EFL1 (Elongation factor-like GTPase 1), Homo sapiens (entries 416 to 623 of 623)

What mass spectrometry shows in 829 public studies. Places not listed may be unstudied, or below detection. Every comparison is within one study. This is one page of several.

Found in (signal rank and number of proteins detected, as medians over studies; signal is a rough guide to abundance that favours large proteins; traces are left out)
- urothelial tumoroids | #2400 of 3800 (1 study)
- liver metastasis | #3300 of 7000 (1 study)
- SQ20B cells | #2200 of 3200 (1 study)
- SW1990 cells | #3300 of 7000 (1 study)
- leukemic stem/progenitor cells | #3500 of 7800 (1 study)
- induced regulatory T cells | #2300 of 3500 (1 study)
- AC16 cells (Homo sapiens with Severe acute respiratory syndrome coronavirus 2) | #2600 of 4400 (1 study)
- mobilized peripheral blood CD34+ cells | #3600 of 8300 (1 study)
- activated CD4+ T cells | #2300 of 3400 (1 study)
- jejunal mucosa | #3200 of 6400 (1 study)
- jejunal enteroids | #3300 of 6700 (1 study)
- ALL-SIL cells | #2300 of 3300 (1 study)
- THP-1 macrophages | #3000 of 5500 (5 studies, 1300 to 3800)
- iPSC-derived endothelial cells | #3300 of 6700 (1 study)
- articular chondrocytes | #3400 of 7200 (1 study)
- MOLT-16 cells | #2300 of 3400 (1 study)
- KYSE-270 cells | #3700 of 8300 (1 study)
- HMC3 cells | #3600 of 8100 (2 studies, 2700 to 4600)
- Mono-Mac-6 cells | #3100 of 6000 (1 study)
- kidney cortex | #3200 of 6200 (1 study)
- pericytes | #3300 of 6500 (1 study)
- CCRF-CEM cells | #2500 of 3600 (1 study)
- Huh7 cells (Homo sapiens with Severe acute respiratory syndrome coronavirus 2) | #3600 of 7600 (1 study)
- high-grade glioma | #2800 of 4600 (1 study)
- HPAC cells | #3200 of 6100 (1 study)
- CD4+ T cells | #3600 of 7700 (2 studies, 2000 to 5300)
- OE33 cells | #2500 of 3700 (1 study)
- Calu-3 cells | #3600 of 7400 (2 studies, 3100 to 4000)
- pancreatic duct-like organoids | #2700 of 4200 (1 study)
- QBI-293 cells | #3500 of 7000 (1 study)
- double-positive cells | #3200 of 5800 (1 study)
- HL-60 cells | #3200 of 5800 (2 studies, 2800 to 3500)
- mature monocyte-derived dendritic cells (Homo sapiens with human herpesvirus 2) | #2600 of 3800 (1 study)
- adrenal gland | #3500 of 6900 (2 studies, 2200 to 4800)
- C-28/I2 cells | #2600 of 3800 (1 study)
- HPNE cells | #3000 of 4900 (1 study)
- pancreatic islets | #3200 of 5800 (2 studies)
- KURAMOCHI cells | #3000 of 5100 (1 study)
- OPM-2 cells | #3800 of 8100 (1 study)
- fibroblasts (Homo sapiens with Human betaherpesvirus 5) | #3500 of 6900 (1 study)
- KMS-34 cells | #2900 of 4700 (1 study)
- OVCAR-8 cells | #3400 of 6300 (2 studies, 2700 to 4100)
- Caco-2 cells (Homo sapiens with Severe acute respiratory syndrome coronavirus 2) | #3000 of 5100 (4 studies, 1600 to 3500)
- SK-MEL-2 cells | #3800 of 8000 (1 study)
- midbrain organoids | #3400 of 6300 (1 study)
- tonsil | #3000 of 5000 (1 study)
- skeletal muscle | #2800 of 4200 (5 studies, 310 to 3200)
- pericytes (Homo sapiens with Human immunodeficiency virus 1 with Severe acute respiratory syndrome coronavirus 2) | #3500 of 6500 (1 study)
- differentiated neural progenitor cells | #3300 of 5900 (1 study)
- brain organoids (Homo sapiens with Oropouche virus) | #3100 of 5200 (1 study)
- SK-MEL-239 cells | #3000 of 4700 (1 study)
- primary hepatocytes | #3200 of 5400 (2 studies, 2900 to 3400)
- NCI-H2030 cells | #3500 of 6500 (2 studies, 3000 to 4000)
- pericytes (Homo sapiens with Severe acute respiratory syndrome coronavirus 2) | #3500 of 6500 (1 study)
- colon cancer cells | #3400 of 6100 (1 study)
- Huh1 cells | #3300 of 5900 (2 studies, 2200 to 4400)
- BT40 cells | #3000 of 4600 (1 study)
- peripheral blood leukemia cells | #3300 of 5600 (3 studies, 3200 to 3400)
- hepatocytes | #3200 of 5200 (1 study)
- SK-N-BE(2) cells (Homo sapiens with Human alphaherpesvirus 3) | #3300 of 5600 (1 study)
- SK-MEL-147 cells | #3900 of 8000 (1 study)
- lung tumor | #3500 of 6600 (3 studies, 2400 to 4800)
- HEK293T cells (Homo sapiens with Severe acute respiratory syndrome coronavirus 2) | #3200 of 5200 (1 study)
- Flp-In 293 cells | #3800 of 7700 (1 study)
- liver spheroids | #3400 of 5900 (1 study)
- WM239A cells | #3700 of 7200 (1 study)
- LP-1 cells | #4000 of 8100 (1 study)
- iPSC-derived cardioids | #3000 of 4600 (1 study)
- colorectal tumor | #3500 of 6100 (3 studies, 2700 to 3500)
- colon | #3000 of 4600 (4 studies, 1600 to 3300)
- RPMI-8226 cells | #3500 of 6200 (2 studies, 2900 to 4100)
- RCC4 cells | #3500 of 6300 (1 study)
- SK-N-BE(2) cells | #3600 of 6600 (2 studies, 3500 to 3700)
- bladder cancer cell lines | #3100 of 4900 (1 study)
- neurons | #3400 of 5800 (1 study)
- THP-1 cells (Homo sapiens with Semliki Forest virus) | #3100 of 4900 (1 study)
- MM6 cells | #3500 of 5900 (1 study)
- ovarian carcinoma | #3000 of 4400 (1 study)
- substantia nigra | #3300 of 5200 (1 study)
- carotid atherosclerotic plaque | #3000 of 4400 (1 study)
- OV81.2 cells | #3900 of 7200 (1 study)
- cerebral cortex | #3400 of 5500 (1 study)
- 143B cells | #3100 of 4500 (1 study)
- H4 cells | #3300 of 5100 (1 study)
- blastocyst | #3500 of 5800 (1 study)
- NCI-H1975 cells | #4100 of 7900 (1 study)
- BE(2)-C cells | #4000 of 7400 (1 study)
- stem cell-derived islets | #3200 of 4700 (1 study)
- right atrium | #3400 of 5200 (2 studies, 3100 to 3700)
- peripheral blood AML blasts | #3500 of 5500 (1 study)
- Panc-1 cells | #3800 of 6600 (5 studies, 2000 to 4200)
- transplanted colon organoids | #3200 of 4700 (1 study)
- CD4+ CAR-T cells | #3400 of 5100 (1 study)
- proximal tubular epithelial cells | #3800 of 6400 (1 study)
- Huh7 cells (Homo sapiens with SARS coronavirus) | #3900 of 6500 (1 study)
- HPAF-II cells | #3400 of 4900 (1 study)
- LS174T cells | #3800 of 6000 (1 study)
- A431 cells | #4400 of 8000 (2 studies, 3700 to 5000)
- aortic smooth muscle cells | #3600 of 5300 (1 study)
- iPSC-derived midbrain dopaminergic neurons | #4000 of 6800 (2 studies, 3700 to 4400)
- SU.86.86 cells | #4400 of 7900 (1 study)
- liver | #3600 of 5300 (7 studies, 2100 to 4000)
- HUVEC-CS cells | #3800 of 5900 (1 study)
- left atrium | #3700 of 5300 (1 study)
- left ventricle | #4400 of 6700 (2 studies, 4100 to 4700)
- A-498 cells | #4600 of 7400 (1 study)
- myocardium | #4200 of 6000 (1 study)
- hippocampal graft (Homo sapiens with Mus musculus) | #4800 of 7600 (1 study)
- iPSC-derived dopaminergic neurons | #5200 of 8800 (1 study)

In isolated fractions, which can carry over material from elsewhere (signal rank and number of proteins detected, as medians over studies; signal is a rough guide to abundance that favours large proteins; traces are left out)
- fibroblasts, cytosol (Homo sapiens with Murine respirovirus) | #560 of 5900 (1 study)
- fibroblasts, cytosol | #610 of 6100 (1 study)
- HEK293F cells, cytoplasm | #740 of 5700 (1 study)
- MDS-L cells, nucleus | #660 of 2400 (1 study)
- fibroblasts, organelles | #1100 of 6700 (1 study)
- fibroblasts, organelles (Homo sapiens with Murine respirovirus) | #1100 of 6700 (1 study)
- K562 cells, NP-40-soluble fraction | #1400 of 5400 (1 study)
- engineered vascular tissue, soluble extract | #1800 of 8100 (1 study)
- LS1034 cells, culture medium | #1600 of 5700 (1 study)
- Huh7 cells, cytoplasm | #1600 of 5700 (1 study)
- engineered vascular tissue, ECM-enriched extract (guanidine) | #2000 of 7800 (1 study)

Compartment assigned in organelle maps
- cytosol | NCI-H1568 cells, HEK293 cells, SGBS preadipocytes

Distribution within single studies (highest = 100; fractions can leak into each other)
- thyroid cancer cells 100, haematopoietic and lymphoid cancer cell lines 89, large intestine cancer cell lines 76, pleura cancer cell lines 71, down to biliary tract cancer cell lines 41
- hepatic stellate cells 100, liver sinusoidal endothelial cells 88, Kupffer cells 38, hepatocytes 16
- RKO cells 100, HT-29 cells 39, induced pluripotent stem cells 33
- ML-2 cells 100, HEL92.1.7 cells 82, U-937 cells 80, Kasumi-1 cells 79, down to MM6 cells 34
- SK-MEL-1 cells 100, A375 cells 98, RPMI-7951 cells 75, G-361 cells 57, down to SH-4 cells 32
- COR-L24 cells 100, TT cells 34, KYSE-270 cells 20, SU.86.86 cells 14
- RPE1 cells 100, U2OS cells 79, HEK293T cells 63, HCT116 cells 48
- AsPC-1 cells 100, Panc 10.05 cells 88, PANC-1 cells 57, MIA PaCa-2 cells 38, down to SW1990 cells 25
- fractions of neural stem cells: cytosol 100, whole 88, nucleus 21
- K562 cells 100, MOLM-16 cells 83, NOMO-1 cells 29
- fractions of HEK293T cells: whole 100, microsomes 64, REEP5-positive ER membrane vesicles 47
- fractions of MDA-MB-231 cells: small extracellular vesicles 100, blebbisomes 79, motile vesicles 69, large extracellular vesicles 36

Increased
- osteogenic induction for 14 days vs growth medium (day 0), mock control cells — human ASC/TERT1 adipose-derived mesenchymal stem cells carrying an empty vector — 1.8× (n=3)
- triple-negative breast tumor vs matched adjacent non-tumor tissue — surgically resected breast tissue from patients with triple-negative breast cancer — 2× (n=9)
- SARS-CoV-2 infection (24 h) vs mock — human Calu-3 cells — 1.8× (n=3)
- late basophilic stage vs proerythroblast/early basophilic stage — FACS-sorted erythroid cells from in vitro differentiation of human CD34+ hematopoietic stem and progenitor cells — 2.1× (n=4)
- polychromatophilic stage vs late basophilic stage — FACS-sorted erythroid cells from in vitro differentiation of human CD34+ hematopoietic stem and progenitor cells — 3.3× (n=4)
- orthochromatic stage vs polychromatophilic stage — FACS-sorted erythroid cells from in vitro differentiation of human CD34+ hematopoietic stem and progenitor cells — 2× (n=4)
- USP18 knockout vs wild type, both treated with IFN — human HAP1 cells — 1.8× (n=3)
- IFNα2a vs untreated, in USP18 knockout — human HAP1 cells — 2× (n=3)
- CSC-enriched spheroids in serum-free 3D culture vs adherent parental cells in serum-containing medium — human HCT116 colorectal cancer cells — 2.4× (n=3)
- MG132 vs DMSO in cysteine-free medium — human HEK293T cells — 2.2× (n=4)
- HNF4A DNA-binding domain deletion vs wild type, at day 9 — hepatic progenitor cells (day 9 of differentiation) derived from human embryonic stem cells — 1.9× (n=4)
- JC polyomavirus infection (day 28) vs mock infection — small extracellular vesicles from the supernatant of human iPSC-derived astrocytes — 1.7× (n=4)
- chronic BRAF-inhibitor resistant vs parental, both DMSO-treated — human K029A melanoma cells — 1.4× (n=3)
- hepatocellular carcinoma tumor vs adjacent non-tumor tissue — liver tissue from patients with hepatocellular carcinoma — 1.8× (n=124)
- FGF2 (24 h) vs control — human MCF-7 breast cancer cells — 1.6× (n=3)
- radioresistant vs parental (radiosensitive) — human MDA-MB-231 triple-negative breast cancer cells — 1.8× (n=3)
- day 10 vs day 1 of differentiation, with IGF1 — primary human myotubes differentiated in culture from skeletal muscle myoblasts in serum-free medium — 1.5× (n=4)
- SETDB1 knockdown vs control siRNA, both with TGFb1 — conditioned medium of immortalized Duchenne muscular dystrophy human myotubes — quantified only in siSETDB1 + TGFb (n=3)
- compound T (48 h) vs DMSO — human PC3 cells — 1.6× (n=3)
- palbociclib alone (enlarged) vs palbociclib plus Torin1 for 6 days — human RPE1 cells arrested in G1 with palbociclib — 1.3× (n=3)
- enlarged cells vs contact-inhibited cells, both in palbociclib for 6 days — human RPE1 cells arrested in G1 with palbociclib — 1.7× (n=3)
- MZ1-resistant vs parental — human SUM159 breast cancer cells — 1.6× (n=4)

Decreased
- term vs second trimester gestation — extracellular vesicles isolated from human amniotic fluid — 1.6× (n=6)
- HIV-1 and SARS-CoV-2 co-infection vs mock — primary human brain astrocytes cultured from healthy cortical tissue — 1.3× (n=3)
- EBV infection (2 days) vs uninfected — primary B cells isolated from human peripheral blood and cultured — 1.3× (n=3)
- EBV infection (4 days) vs uninfected — primary B cells isolated from human peripheral blood and cultured — 1.3× (n=3)
- EBV infection (28 days) vs uninfected — primary B cells isolated from human peripheral blood and cultured — 1.4× (n=3)
- paraquat (100 µM, 24 h) vs untreated — primary human brain microvascular endothelial cells — 1.6× (n=3)
- BT-549 triple-negative breast cancer cells vs non-tumorigenic MCF-10A cells — human BT-549 breast cancer cells vs human MCF-10A breast epithelial cells — 3.7× (n=9)
- Barrett's esophagus vs normal esophagus — esophageal biopsies from humans — 7.9× (n=5)
- ATP5MG-tFT vs ILE-Deg-tFT expression — human HEK293 Flp-In T-REx cells — 1.7× (n=4)
- AIFM1 knockout vs wild type — AIFM1 complex size-exclusion fractions (100-200 kDa) of lysates from human HEK293T cells — quantified only in Wild type (n=4)
- day 12 of hepatogenic differentiation vs day 0 undifferentiated — human induced pluripotent stem cells undergoing hepatogenic differentiation — 2.7× (n=4)
- MG132 (from 2 h after infection) vs no MG132, in vaccinia virus infection at 12 h — human HFFF-TERT fibroblasts — 1.3× (n=3)
- day 2 vs day 0 of neuronal differentiation — H9 human embryonic stem cells differentiating into induced neurons by NGN2 induction — 1.3× (n=2)
- 9 days of differentiation vs undifferentiated iPSCs — human iPSC-derived NGN2-induced glial-free excitatory neurons (igNeurons) differentiated from iPSCs — 2.6× (n=3)
- day 40 neurons vs undifferentiated iPSCs — human iPSC-derived NGN2-induced glial-free excitatory neurons (igNeurons) differentiated from iPSCs — 1.9× (n=3)
- day 3 of neuronal differentiation vs undifferentiated iPSCs — human KOLF2.1J iPSCs differentiated into neurons in culture — 1.5× (n=5)
- day 7 of neuronal differentiation vs undifferentiated iPSCs — human KOLF2.1J iPSCs differentiated into neurons in culture — 2× (n=5)
- day 10 of neuronal differentiation vs undifferentiated iPSCs — human KOLF2.1J iPSCs differentiated into neurons in culture — 2× (n=5)
- day 14 of neuronal differentiation vs undifferentiated iPSCs — human KOLF2.1J iPSCs differentiated into neurons in culture — 2.7× (n=5); this study has 2 more such comparisons
- day 3 vs day 0 of doxycycline-induced NGN3 differentiation — human NGN3-inducible iPSC-derived neurons (NGN3m line) differentiated in culture — 1.7× (n=3)
- day 5 vs day 0 of doxycycline-induced NGN3 differentiation — human NGN3-inducible iPSC-derived neurons (NGN3m line) differentiated in culture — 2.4× (n=3)
- day 7 of differentiation vs day 0 iPSCs — human Ff-I01 iPSCs differentiated into hepatocyte-like cells in 2D culture — 1.6× (n=3)
- day 9 of differentiation vs day 0 iPSCs — human Ff-I01 iPSCs differentiated into hepatocyte-like cells in 2D culture — 1.7× (n=3)
- day 11 of differentiation vs day 0 iPSCs — human Ff-I01 iPSCs differentiated into hepatocyte-like cells in 2D culture — 2.7× (n=3)
- day 13 of differentiation vs day 0 iPSCs — human Ff-I01 iPSCs differentiated into hepatocyte-like cells in 2D culture — 3.5× (n=3); this study has 2 more such comparisons
- MDA-MB-231 triple-negative breast cancer cells vs non-tumorigenic MCF-10A cells — human MDA-MB-231 breast cancer cells vs human MCF-10A breast epithelial cells — 2.4× (n=9)
- 500 nM brequinar (7 days) vs DMSO — human PaTu-8902 pancreatic cancer cells — 1.6× (n=3)
- 5 uM brequinar (7 days) vs DMSO — human PaTu-8902 pancreatic cancer cells — 1.3× (n=3)
- FB23-2 (8 µM, 24 h) vs DMSO — patient-derived SU-DIPGXIII diffuse midline glioma cells — quantified only in DMSO control (n=3)
- H2O2 (60 min) vs untreated — chromatin fraction of human U2OS cells — 3.4× (n=4)

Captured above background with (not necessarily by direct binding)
- p62 pull-down vs IgG control, untreated cells — anti-p62 immunoprecipitates from human A549 cells vs IgG control immunoprecipitates from human A549 cells — 3.6× (n=4)
- RNA1.2 sense probe vs antisense probe — lncRNA RAP-MS pull-downs from human foreskin fibroblasts lytically infected with HCMV Toledo — quantified only in RNA1.2 sense (n=2)
- TwinStrep-AMPK alpha1 pull-down vs vector control pull-down — Strep affinity pull-downs from human HEK293T cells — quantified only in AMPK alpha1 bait (n=3)
- FLAG-USP19 pull-down vs FLAG-MXRA8 pull-down — anti-FLAG pull-downs from human HEK293T cells — 2.9× (n=4)
- EV RNA-tagged pull-down vs control, 5 h co-incubation — RNA-binding protein pull-downs from human Jurkat T cells co-incubated with EVs from RBE cells — 4.3× (n=3)
- HA-Ub-PA probe pull-down vs no-probe control — anti-HA pull-downs from human SH-SY5Y neuroblastoma cell lysates — 2.2× (n=2)

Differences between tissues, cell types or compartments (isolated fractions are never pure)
- cancer-associated fibroblasts vs cancer cell lines — Homo sapiens — 1.8× higher (n=3)
- nucleus vs cytosol, resting cells — Homo sapiens CD4+ T cells — 4.9× lower (n=3)
- membrane/organelle fraction vs cytosol, resting cells — Homo sapiens CD4+ T cells — 3.7× lower (n=3)
- foreskin fibroblasts vs H9 embryonic stem cells — Homo sapiens — 1.4× lower (n=3)
- foreskin fibroblasts vs HS980 embryonic stem cells — Homo sapiens — 1.3× lower (n=3)
- microsomes vs cell lysate — human HEK293T cells expressing cleavable epitope-tagged REEP5 — 1.6× lower (n=3)
- hepatic stellate cells vs hepatocytes — Homo sapiens — 6.3× higher (n=3)
- HepG2 cells vs PH5CH hepatocytes — Homo sapiens — 1.6× lower (n=3)
- KURAMOCHI vs OVSAHO cells — Homo sapiens — 1.6× lower (n=6)
- KURAMOCHI vs CAOV3 cells — Homo sapiens — 1.8× lower (n=6)
- liver sinusoidal endothelial cells vs hepatocytes — Homo sapiens — 4.1× higher (n=3)
- nucleus vs whole cell input — human neural stem cells — 3.5× lower (n=4)
- nucleus vs cytosol — human neural stem cells — 4.3× lower (n=4)
- RKO cells vs iPSCs — Homo sapiens — 3.1× higher (n=3)

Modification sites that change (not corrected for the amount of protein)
- S922 phosphorylation (Q7Z2Z2): vvDD-IL2 vaccinia virus infection vs mock — human PANC-1 pancreatic carcinoma cells — 1.5× higher (n=4)
- S948 phosphorylation (Q7Z2Z2): 10% serum (10 min) vs untreated — human ML-1 cells — 8.3× lower (n=4)
- S948 phosphorylation (Q7Z2Z2): vvDD-IL2 vaccinia virus infection vs mock — human PANC-1 pancreatic carcinoma cells — 1.8× higher (n=4)